# PADG_01483 (Isocitrate lyase) in Paracoccidioides brasiliensis [C1G3G7]

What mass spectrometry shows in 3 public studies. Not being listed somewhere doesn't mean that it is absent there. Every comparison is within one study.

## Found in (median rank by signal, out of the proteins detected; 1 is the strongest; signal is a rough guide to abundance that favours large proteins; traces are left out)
  cultured cells  rank 140 of 1000 (2 studies, 100 to 180)
  yeast cells  rank 230 of 1200 (1 study)

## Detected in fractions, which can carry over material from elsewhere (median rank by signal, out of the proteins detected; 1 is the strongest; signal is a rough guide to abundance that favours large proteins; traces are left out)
  cultured cells, extracellular vesicles  rank 150 of 660 (1 study)